Title: Mitochondrial ribosome recycling factor (MRRF) in Sus scrofa

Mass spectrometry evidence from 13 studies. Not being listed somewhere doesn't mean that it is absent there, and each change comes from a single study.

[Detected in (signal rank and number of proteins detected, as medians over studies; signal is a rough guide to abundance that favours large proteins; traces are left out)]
left ventricle — rank 1700 of 5000 (1 study)
granulosa cells — rank 1600 of 4300 (1 study)
right ventricle — rank 1800 of 5000 (1 study)
left atrium — rank 1900 of 5200 (1 study)
right atrium — rank 1900 of 5200 (1 study)
anterior pituitary cells — rank 2300 of 6400 (1 study)
distal colon — rank 1700 of 3200 (1 study)
lung — rank 2500 of 6100 (1 study)
ileum — rank 1800 of 3300 (1 study)
liver — rank 2600 of 5600 (1 study)
skeletal muscle — rank 1900 of 3000 (1 study)
pancreatic ductal organoids — rank 3400 of 8300 (1 study)
caudate nucleus — rank 2700 of 5100 (1 study)
lung — rank 2600 of 4600 (1 study)
pancreas — rank 3400 of 6500 (2 studies, 2800 to 4000)
longissimus dorsi muscle — rank 3200 of 5100 (1 study)
cerebral cortex — rank 3100 of 4600 (1 study)

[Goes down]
Duchenne muscular dystrophy model (DMD exon 52 deletion) vs wild type, in skeletal muscle (tibialis cranialis) of 3.5-month-old pigs: 1.7x (n=3)